CDDO-Me in uninduced human SH-SY5Y cells carrying inducible ZNF746: targeted NRF2-pathway panel

SH-SY5Y neuroblastoma cells with a doxycycline-inducible ZNF746 (PARIS) transgene were kept without doxycycline and treated with CDDO-Me or left untreated. CDDO-Me activates NRF2 by blocking KEAP1-mediated degradation. Proteins were quantified by targeted mass spectrometry with heavy-isotope peptide standards.

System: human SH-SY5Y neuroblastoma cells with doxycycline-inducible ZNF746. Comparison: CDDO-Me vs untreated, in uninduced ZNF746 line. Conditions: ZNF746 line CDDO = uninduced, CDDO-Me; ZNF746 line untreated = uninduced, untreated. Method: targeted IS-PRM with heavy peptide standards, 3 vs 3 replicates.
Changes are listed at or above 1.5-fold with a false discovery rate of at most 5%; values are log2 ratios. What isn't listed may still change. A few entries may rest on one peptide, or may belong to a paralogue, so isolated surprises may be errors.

Of 64 proteins tested, 8 were higher and none lower in “ZNF746 line CDDO” than in “ZNF746 line untreated”.

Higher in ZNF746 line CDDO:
Heme oxygenase 1 (HMOX1): +4.7; Sulfiredoxin-1 (SRXN1): +1.3; NAD(P)H dehydrogenase [quinone] 1 (NQO1): +1.3; Glutamate--cysteine ligase regulatory subunit (GCLM): +1.3; Sequestosome-1 (SQSTM1): +0.9; Glutathione S-transferase Mu 4 (GSTM4): +0.8; Transcription regulator protein BACH1 (BACH1): +0.8; ATP-binding cassette sub-family B member 6 (ABCB6): +0.7.

All eight listed changes are increases, and the proteins are NRF2-responsive: heme oxygenase 1 dominates, followed by sulfiredoxin, NQO1, GCLM and sequestosome-1. The glutathione S-transferase GSTM4, the HMOX1 repressor BACH1 and the porphyrin transporter ABCB6 also increase.